**Danio rerio pla2g7 Platelet-activating factor acetylhydrolase [Q5RHM0]**

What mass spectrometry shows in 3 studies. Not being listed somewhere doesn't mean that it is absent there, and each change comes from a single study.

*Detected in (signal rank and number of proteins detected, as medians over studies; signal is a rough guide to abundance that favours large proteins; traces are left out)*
  gastrointestinal tract; no. 550 of 1700 (1 study)
  PAC2 cells; no. 2400 of 6400 (1 study)
  larval trunk; no. 4000 of 6800 (1 study)